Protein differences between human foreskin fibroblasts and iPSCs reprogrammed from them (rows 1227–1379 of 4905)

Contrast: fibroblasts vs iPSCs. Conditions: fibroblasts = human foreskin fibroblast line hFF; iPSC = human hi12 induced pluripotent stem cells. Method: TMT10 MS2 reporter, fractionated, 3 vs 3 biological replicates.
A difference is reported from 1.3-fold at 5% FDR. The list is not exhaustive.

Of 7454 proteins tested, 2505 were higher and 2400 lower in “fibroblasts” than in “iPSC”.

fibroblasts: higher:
{"Gene name": "LAMP2", "Description": "Lysosome-associated membrane glycoprotein 2", "Fold change": "3.8x", "Replicates agreeing": "3/3"}
{"Gene name": "ZNF185", "Description": "Zinc finger protein 185", "Fold change": "3.8x", "Replicates agreeing": "3/3"}
{"Gene name": "JAK1", "Description": "Tyrosine-protein kinase JAK1", "Fold change": "3.8x", "Replicates agreeing": "3/3"}
{"Gene name": "SPARC", "Description": "SPARC", "Fold change": "3.8x", "Replicates agreeing": "3/3"}
{"Gene name": "NCOA4", "Description": "Nuclear receptor coactivator 4", "Fold change": "3.8x", "Replicates agreeing": "3/3"}
{"Gene name": "TUBB6", "Description": "Tubulin beta-6 chain", "Fold change": "3.8x", "Replicates agreeing": "3/3"}
{"Gene name": "MEGF6", "Description": "Multiple epidermal growth factor-like domains protein 6", "Fold change": "3.8x", "Replicates agreeing": "3/3"}
{"Gene name": "SEC23A", "Description": "Protein transport protein Sec23A", "Fold change": "3.8x", "Replicates agreeing": "3/3"}
{"Gene name": "SMARCA2", "Description": "SWI/SNF-related matrix-associated actin-dependent regulator of chromatin subfamily A member 2", "Fold change": "3.8x", "Replicates agreeing": "3/3"}
{"Gene name": "CD99L2", "Description": "CD99 antigen-like protein 2", "Fold change": "3.8x", "Replicates agreeing": "3/3"}
{"Gene name": "LHPP", "Description": "Phospholysine phosphohistidine inorganic pyrophosphate phosphatase", "Fold change": "3.8x", "Replicates agreeing": "3/3"}
{"Gene name": "DNAJB2", "Description": "DnaJ homolog subfamily B member 2", "Fold change": "3.8x", "Replicates agreeing": "3/3"}
{"Gene name": "SUCLG2", "Description": "Succinate--CoA ligase [GDP-forming] subunit beta, mitochondrial", "Fold change": "3.8x", "Replicates agreeing": "3/3"}
{"Gene name": "DOCK11", "Description": "Dedicator of cytokinesis protein 11", "Fold change": "3.8x", "Replicates agreeing": "3/3"}
{"Gene name": "MYL9", "Description": "Myosin regulatory light polypeptide 9", "Fold change": "3.8x", "Replicates agreeing": "3/3"}
{"Gene name": "SPNS1", "Description": "Protein spinster homolog 1", "Fold change": "3.8x", "Replicates agreeing": "3/3"}
{"Gene name": "PBK", "Description": "Lymphokine-activated killer T-cell-originated protein kinase", "Fold change": "3.8x", "Replicates agreeing": "3/3"}
{"Gene name": "ATP9A", "Description": "Probable phospholipid-transporting ATPase IIA", "Fold change": "3.8x", "Replicates agreeing": "3/3"}
{"Gene name": "MEIS2", "Description": "Homeobox protein Meis2", "Fold change": "3.8x", "Replicates agreeing": "3/3"}
{"Gene name": "TAPBP", "Description": "Tapasin", "Fold change": "3.8x", "Replicates agreeing": "3/3"}
{"Gene name": "HLA-C", "Description": "HLA class I histocompatibility antigen, C alpha chain", "Fold change": "3.8x", "Replicates agreeing": "3/3"}
{"Gene name": "RAP1A", "Description": "Ras-related protein Rap-1A", "Fold change": "3.8x", "Replicates agreeing": "3/3"}
{"Gene name": "SLC9A7", "Description": "Sodium/hydrogen exchanger 7", "Fold change": "3.7x", "Replicates agreeing": "3/3"}
{"Gene name": "RAB11FIP2", "Description": "Rab11 family-interacting protein 2", "Fold change": "3.7x", "Replicates agreeing": "3/3"}
{"Gene name": "HLA-A", "Description": "HLA class I histocompatibility antigen, A alpha chain", "Fold change": "3.7x", "Replicates agreeing": "3/3"}
{"Gene name": "SIDT2", "Description": "SID1 transmembrane family member 2", "Fold change": "3.7x", "Replicates agreeing": "3/3"}
{"Gene name": "IDH3G", "Description": "Isocitrate dehydrogenase [NAD] subunit gamma, mitochondrial", "Fold change": "3.7x", "Replicates agreeing": "3/3"}
{"Gene name": "MMP14", "Description": "Matrix metalloproteinase-14", "Fold change": "3.7x", "Replicates agreeing": "3/3"}
{"Gene name": "EPB41L1", "Description": "Band 4.1-like protein 1", "Fold change": "3.7x", "Replicates agreeing": "3/3"}
{"Gene name": "CYSTM1", "Description": "Cysteine-rich and transmembrane domain-containing protein 1", "Fold change": "3.7x", "Replicates agreeing": "3/3"}
{"Gene name": "CDC42EP2", "Description": "Cdc42 effector protein 2", "Fold change": "3.7x", "Replicates agreeing": "3/3"}
{"Gene name": "NNT", "Description": "NAD(P) transhydrogenase, mitochondrial", "Fold change": "3.7x", "Replicates agreeing": "3/3"}
{"Gene name": "STAM2", "Description": "Signal transducing adapter molecule 2", "Fold change": "3.7x", "Replicates agreeing": "3/3"}
{"Gene name": "SEC11C", "Description": "Signal peptidase complex catalytic subunit SEC11C", "Fold change": "3.7x", "Replicates agreeing": "3/3"}
{"Gene name": "LSAMP", "Description": "Limbic system-associated membrane protein", "Fold change": "3.7x", "Replicates agreeing": "3/3"}
{"Gene name": "PLEKHA4", "Description": "Pleckstrin homology domain-containing family A member 4", "Fold change": "3.7x", "Replicates agreeing": "3/3"}
{"Gene name": "SLC30A5", "Description": "Proton-coupled zinc antiporter SLC30A5", "Fold change": "3.7x", "Replicates agreeing": "3/3"}
{"Gene name": "PRKAB1", "Description": "5'-AMP-activated protein kinase subunit beta-1", "Fold change": "3.7x", "Replicates agreeing": "3/3"}
{"Gene name": "RCN1", "Description": "Reticulocalbin-1", "Fold change": "3.7x", "Replicates agreeing": "3/3"}
{"Gene name": "TANC2", "Description": "Protein TANC2", "Fold change": "3.7x", "Replicates agreeing": "3/3"}
{"Gene name": "MYDGF", "Description": "Myeloid-derived growth factor", "Fold change": "3.7x", "Replicates agreeing": "3/3"}
{"Gene name": "FUT8", "Description": "Alpha-(1,6)-fucosyltransferase", "Fold change": "3.7x", "Replicates agreeing": "3/3"}
{"Gene name": "FKBP10", "Description": "Peptidyl-prolyl cis-trans isomerase FKBP10", "Fold change": "3.7x", "Replicates agreeing": "3/3"}
{"Gene name": "GIT2", "Description": "ARF GTPase-activating protein GIT2", "Fold change": "3.7x", "Replicates agreeing": "3/3"}
{"Gene name": "LIMA1", "Description": "LIM domain and actin-binding protein 1", "Fold change": "3.7x", "Replicates agreeing": "3/3"}
{"Gene name": "VKORC1", "Description": "Vitamin K epoxide reductase complex subunit 1", "Fold change": "3.7x", "Replicates agreeing": "3/3"}
{"Gene name": "CNPY4", "Description": "Protein canopy homolog 4", "Fold change": "3.6x", "Replicates agreeing": "3/3"}
{"Gene name": "NIBAN1", "Description": "Protein Niban 1", "Fold change": "3.6x", "Replicates agreeing": "3/3"}
{"Gene name": "NFKB2", "Description": "Nuclear factor NF-kappa-B p100 subunit", "Fold change": "3.6x", "Replicates agreeing": "3/3"}
{"Gene name": "VAMP3", "Description": "Vesicle-associated membrane protein 3", "Fold change": "3.6x", "Replicates agreeing": "3/3"}
{"Gene name": "CYB5R1", "Description": "NADH-cytochrome b5 reductase 1", "Fold change": "3.6x", "Replicates agreeing": "3/3"}
{"Gene name": "RND3", "Description": "Rho-related GTP-binding protein RhoE", "Fold change": "3.6x", "Replicates agreeing": "3/3"}
{"Gene name": "SBDS", "Description": "Ribosome maturation protein SBDS", "Fold change": "3.6x", "Replicates agreeing": "3/3"}
{"Gene name": "TMEM120A", "Description": "Transmembrane protein 120A", "Fold change": "3.6x", "Replicates agreeing": "3/3"}
{"Gene name": "COX19", "Description": "Cytochrome c oxidase assembly protein COX19", "Fold change": "3.6x", "Replicates agreeing": "3/3"}
{"Gene name": "CST3", "Description": "Cystatin-C", "Fold change": "3.6x", "Replicates agreeing": "3/3"}
{"Gene name": "ILK", "Description": "Scaffold protein ILK", "Fold change": "3.6x", "Replicates agreeing": "3/3"}
{"Gene name": "COL11A1", "Description": "Collagen alpha-1(XI) chain", "Fold change": "3.6x", "Replicates agreeing": "3/3"}
{"Gene name": "H1-0", "Description": "Histone H1.0", "Fold change": "3.6x", "Replicates agreeing": "3/3"}
{"Gene name": "DTX3L", "Description": "E3 ubiquitin-protein ligase DTX3L", "Fold change": "3.6x", "Replicates agreeing": "3/3"}
{"Gene name": "RAB27A", "Description": "Ras-related protein Rab-27A", "Fold change": "3.6x", "Replicates agreeing": "3/3"}
{"Gene name": "P3H3", "Description": "Prolyl 3-hydroxylase 3", "Fold change": "3.6x", "Replicates agreeing": "3/3"}
{"Gene name": "ATP2B3", "Description": "Plasma membrane calcium-transporting ATPase 3", "Fold change": "3.6x", "Replicates agreeing": "3/3"}
{"Gene name": "ACSL1", "Description": "Long-chain-fatty-acid--CoA ligase 1", "Fold change": "3.6x", "Replicates agreeing": "3/3"}
{"Gene name": "KANK2", "Description": "KN motif and ankyrin repeat domain-containing protein 2", "Fold change": "3.6x", "Replicates agreeing": "3/3"}
{"Gene name": "SIAE", "Description": "Sialate O-acetylesterase", "Fold change": "3.6x", "Replicates agreeing": "3/3"}
{"Gene name": "BBS9", "Description": "Protein PTHB1", "Fold change": "3.6x", "Replicates agreeing": "3/3"}
{"Gene name": "CAP2", "Description": "Adenylyl cyclase-associated protein 2", "Fold change": "3.6x", "Replicates agreeing": "3/3"}
{"Gene name": "ATG4C", "Description": "Cysteine protease ATG4C", "Fold change": "3.6x", "Replicates agreeing": "3/3"}
{"Gene name": "PEX11B", "Description": "Peroxisomal membrane protein 11B", "Fold change": "3.6x", "Replicates agreeing": "3/3"}
{"Gene name": "MSRA", "Description": "Mitochondrial peptide methionine sulfoxide reductase", "Fold change": "3.6x", "Replicates agreeing": "3/3"}
{"Gene name": "SASH1", "Description": "SAM and SH3 domain-containing protein 1", "Fold change": "3.6x", "Replicates agreeing": "3/3"}
{"Gene name": "PTMS", "Description": "Parathymosin", "Fold change": "3.6x", "Replicates agreeing": "3/3"}
{"Gene name": "ARHGDIA", "Description": "Rho GDP-dissociation inhibitor 1", "Fold change": "3.6x", "Replicates agreeing": "3/3"}
{"Gene name": "TANK", "Description": "TRAF family member-associated NF-kappa-B activator", "Fold change": "3.6x", "Replicates agreeing": "3/3"}
{"Gene name": "COQ9", "Description": "Ubiquinone biosynthesis protein COQ9, mitochondrial", "Fold change": "3.5x", "Replicates agreeing": "3/3"}
{"Gene name": "PVR", "Description": "Poliovirus receptor", "Fold change": "3.5x", "Replicates agreeing": "3/3"}

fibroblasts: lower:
{"Gene name": "QPRT", "Protein": "Nicotinate-nucleotide pyrophosphorylase [carboxylating]", "Fold change": "2.6x", "Replicates agreeing": "3/3"}
{"Gene name": "YRDC", "Protein": "Threonylcarbamoyl-AMP synthase", "Fold change": "2.6x", "Replicates agreeing": "3/3"}
{"Gene name": "VGLL4", "Protein": "Transcription cofactor vestigial-like protein 4", "Fold change": "2.6x", "Replicates agreeing": "3/3"}
{"Gene name": "FASN", "Protein": "Fatty acid synthase", "Fold change": "2.6x", "Replicates agreeing": "3/3"}
{"Gene name": "SMARCD1", "Protein": "SWI/SNF-related matrix-associated actin-dependent regulator of chromatin subfamily D member 1", "Fold change": "2.6x", "Replicates agreeing": "3/3"}
{"Gene name": "POLR3D", "Protein": "DNA-directed RNA polymerase III subunit RPC4", "Fold change": "2.6x", "Replicates agreeing": "3/3"}
{"Gene name": "GNL2", "Protein": "Nucleolar GTP-binding protein 2", "Fold change": "2.6x", "Replicates agreeing": "3/3"}
{"Gene name": "CD320", "Protein": "CD320 antigen", "Fold change": "2.6x", "Replicates agreeing": "3/3"}
{"Gene name": "DDX21", "Protein": "Nucleolar RNA helicase 2", "Fold change": "2.6x", "Replicates agreeing": "3/3"}
{"Gene name": "RAD18", "Protein": "E3 ubiquitin-protein ligase RAD18", "Fold change": "2.6x", "Replicates agreeing": "3/3"}
{"Gene name": "USP42", "Protein": "Ubiquitin carboxyl-terminal hydrolase 42", "Fold change": "2.6x", "Replicates agreeing": "3/3"}
{"Gene name": "MYEF2", "Protein": "Myelin expression factor 2", "Fold change": "2.6x", "Replicates agreeing": "3/3"}
{"Gene name": "RAB20", "Protein": "Ras-related protein Rab-20", "Fold change": "2.6x", "Replicates agreeing": "3/3"}
{"Gene name": "GPT2", "Protein": "Alanine aminotransferase 2", "Fold change": "2.6x", "Replicates agreeing": "3/3"}
{"Gene name": "DUT", "Protein": "Deoxyuridine 5'-triphosphate nucleotidohydrolase, mitochondrial", "Fold change": "2.6x", "Replicates agreeing": "3/3"}
{"Gene name": "TNIK", "Protein": "TRAF2 and NCK-interacting protein kinase", "Fold change": "2.6x", "Replicates agreeing": "3/3"}
{"Gene name": "USP28", "Protein": "Ubiquitin carboxyl-terminal hydrolase 28", "Fold change": "2.6x", "Replicates agreeing": "3/3"}
{"Gene name": "CBS", "Protein": "Cystathionine beta-synthase", "Fold change": "2.6x", "Replicates agreeing": "3/3"}
{"Gene name": "ADGRL2", "Protein": "Adhesion G protein-coupled receptor L2", "Fold change": "2.6x", "Replicates agreeing": "3/3"}
{"Gene name": "KIFC1", "Protein": "Kinesin-like protein KIFC1", "Fold change": "2.6x", "Replicates agreeing": "3/3"}
{"Gene name": "MCM7", "Protein": "DNA replication licensing factor MCM7", "Fold change": "2.6x", "Replicates agreeing": "3/3"}
{"Gene name": "ALDOC", "Protein": "Fructose-bisphosphate aldolase C", "Fold change": "2.5x", "Replicates agreeing": "3/3"}
{"Gene name": "FRAS1", "Protein": "Extracellular matrix organizing protein FRAS1", "Fold change": "2.5x", "Replicates agreeing": "3/3"}
{"Gene name": "TOPBP1", "Protein": "DNA topoisomerase 2-binding protein 1", "Fold change": "2.5x", "Replicates agreeing": "3/3"}
{"Gene name": "PRR12", "Protein": "Proline-rich protein 12", "Fold change": "2.5x", "Replicates agreeing": "3/3"}
{"Gene name": "NSD1", "Protein": "Histone-lysine N-methyltransferase, H3 lysine-36 specific", "Fold change": "2.5x", "Replicates agreeing": "3/3"}
{"Gene name": "METTL16", "Protein": "RNA N(6)-adenosine-methyltransferase METTL16", "Fold change": "2.5x", "Replicates agreeing": "3/3"}
{"Gene name": "CEBPZ", "Protein": "CCAAT/enhancer-binding protein zeta", "Fold change": "2.5x", "Replicates agreeing": "3/3"}
{"Gene name": "UCK1", "Protein": "Uridine-cytidine kinase 1", "Fold change": "2.5x", "Replicates agreeing": "3/3"}
{"Gene name": "MORC2", "Protein": "ATPase MORC2", "Fold change": "2.5x", "Replicates agreeing": "3/3"}
{"Gene name": "PRODH", "Protein": "Proline dehydrogenase 1, mitochondrial", "Fold change": "2.5x", "Replicates agreeing": "3/3"}
{"Gene name": "DDX52", "Protein": "Probable ATP-dependent RNA helicase DDX52", "Fold change": "2.5x", "Replicates agreeing": "3/3"}
{"Gene name": "IQCB1", "Protein": "IQ calmodulin-binding motif-containing protein 1", "Fold change": "2.5x", "Replicates agreeing": "3/3"}
{"Gene name": "CBFA2T2", "Protein": "Protein CBFA2T2", "Fold change": "2.5x", "Replicates agreeing": "3/3"}
{"Gene name": "ZWINT", "Protein": "Outer kinetochore KNL1 complex subunit ZWINT", "Fold change": "2.5x", "Replicates agreeing": "3/3"}
{"Gene name": "CLK2", "Protein": "Dual specificity protein kinase CLK2", "Fold change": "2.5x", "Replicates agreeing": "3/3"}
{"Gene name": "SMYD4", "Protein": "Protein-lysine N-methyltransferase SMYD4", "Fold change": "2.5x", "Replicates agreeing": "3/3"}
{"Gene name": "DAXX", "Protein": "Death domain-associated protein 6", "Fold change": "2.5x", "Replicates agreeing": "3/3"}
{"Gene name": "SLC19A1", "Protein": "Reduced folate transporter", "Fold change": "2.5x", "Replicates agreeing": "3/3"}
{"Gene name": "CTBP2", "Protein": "C-terminal-binding protein 2", "Fold change": "2.5x", "Replicates agreeing": "3/3"}
{"Gene name": "EDRF1", "Protein": "Erythroid differentiation-related factor 1", "Fold change": "2.5x", "Replicates agreeing": "3/3"}
{"Gene name": "GCSH", "Protein": "Glycine cleavage system H protein, mitochondrial", "Fold change": "2.5x", "Replicates agreeing": "3/3"}
{"Gene name": "CWF19L2", "Protein": "CWF19-like protein 2", "Fold change": "2.5x", "Replicates agreeing": "3/3"}
{"Gene name": "ELAC2", "Protein": "Zinc phosphodiesterase ELAC protein 2", "Fold change": "2.5x", "Replicates agreeing": "3/3"}
{"Gene name": "LGALSL", "Protein": "Galectin-related protein", "Fold change": "2.5x", "Replicates agreeing": "3/3"}
{"Gene name": "CLP1", "Protein": "Polyribonucleotide 5'-hydroxyl-kinase Clp1", "Fold change": "2.5x", "Replicates agreeing": "3/3"}
{"Gene name": "EPS8L1", "Protein": "Epidermal growth factor receptor kinase substrate 8-like protein 1", "Fold change": "2.5x", "Replicates agreeing": "3/3"}
{"Gene name": "ZNF195", "Protein": "Zinc finger protein 195", "Fold change": "2.5x", "Replicates agreeing": "3/3"}
{"Gene name": "NOP53", "Protein": "Ribosome biogenesis protein NOP53", "Fold change": "2.5x", "Replicates agreeing": "3/3"}
{"Gene name": "GINS3", "Protein": "DNA replication complex GINS protein PSF3", "Fold change": "2.5x", "Replicates agreeing": "3/3"}
{"Gene name": "CEP76", "Protein": "Centrosomal protein of 76 kDa", "Fold change": "2.5x", "Replicates agreeing": "3/3"}
{"Gene name": "WDR75", "Protein": "WD repeat-containing protein 75", "Fold change": "2.5x", "Replicates agreeing": "3/3"}
{"Gene name": "POLR3B", "Protein": "DNA-directed RNA polymerase III subunit RPC2", "Fold change": "2.5x", "Replicates agreeing": "3/3"}
{"Gene name": "FIGNL1", "Protein": "Fidgetin-like protein 1", "Fold change": "2.5x", "Replicates agreeing": "3/3"}
{"Gene name": "ARMCX4", "Protein": "Armadillo repeat-containing X-linked protein 4", "Fold change": "2.5x", "Replicates agreeing": "3/3"}
{"Gene name": "H1-1", "Protein": "Histone H1.1", "Fold change": "2.5x", "Replicates agreeing": "3/3"}
{"Gene name": "WDR12", "Protein": "Ribosome biogenesis protein WDR12", "Fold change": "2.5x", "Replicates agreeing": "3/3"}
{"Gene name": "UCK2", "Protein": "Uridine-cytidine kinase 2", "Fold change": "2.5x", "Replicates agreeing": "3/3"}
{"Gene name": "CHD8", "Protein": "Chromodomain-helicase-DNA-binding protein 8", "Fold change": "2.5x", "Replicates agreeing": "3/3"}
{"Gene name": "UBE2C", "Protein": "Ubiquitin-conjugating enzyme E2 C", "Fold change": "2.5x", "Replicates agreeing": "3/3"}
{"Gene name": "FABP5", "Protein": "Fatty acid-binding protein 5", "Fold change": "2.5x", "Replicates agreeing": "3/3"}
{"Gene name": "DSCC1", "Protein": "Sister chromatid cohesion protein DCC1", "Fold change": "2.5x", "Replicates agreeing": "3/3"}
{"Gene name": "POLR1B", "Protein": "DNA-directed RNA polymerase I subunit RPA2", "Fold change": "2.5x", "Replicates agreeing": "3/3"}
{"Gene name": "TMA7", "Protein": "Translation machinery-associated protein 7", "Fold change": "2.5x", "Replicates agreeing": "3/3"}
{"Gene name": "JUP", "Protein": "Junction plakoglobin", "Fold change": "2.5x", "Replicates agreeing": "3/3"}
{"Gene name": "HACL1", "Protein": "2-hydroxyacyl-CoA lyase 1", "Fold change": "2.5x", "Replicates agreeing": "3/3"}
{"Gene name": "SMARCA4", "Protein": "SWI/SNF-related matrix-associated actin-dependent regulator of chromatin subfamily A member 4", "Fold change": "2.5x", "Replicates agreeing": "3/3"}
{"Gene name": "ZCCHC7", "Protein": "Zinc finger CCHC domain-containing protein 7", "Fold change": "2.5x", "Replicates agreeing": "3/3"}
{"Gene name": "CCND2", "Protein": "G1/S-specific cyclin-D2", "Fold change": "2.5x", "Replicates agreeing": "3/3"}
{"Gene name": "POLR1E", "Protein": "DNA-directed RNA polymerase I subunit RPA49", "Fold change": "2.5x", "Replicates agreeing": "3/3"}
{"Gene name": "EZH2", "Protein": "Histone-lysine N-methyltransferase EZH2", "Fold change": "2.5x", "Replicates agreeing": "3/3"}
{"Gene name": "BRD7", "Protein": "Bromodomain-containing protein 7", "Fold change": "2.5x", "Replicates agreeing": "3/3"}
{"Gene name": "PUS7L", "Protein": "Pseudouridylate synthase PUS7L", "Fold change": "2.5x", "Replicates agreeing": "3/3"}
{"Gene name": "FAM193B", "Protein": "Protein FAM193B", "Fold change": "2.4x", "Replicates agreeing": "3/3"}
{"Gene name": "ALKBH1", "Protein": "Nucleic acid dioxygenase ALKBH1", "Fold change": "2.4x", "Replicates agreeing": "3/3"}
{"Gene name": "CMIP", "Protein": "C-Maf-inducing protein", "Fold change": "2.4x", "Replicates agreeing": "3/3"}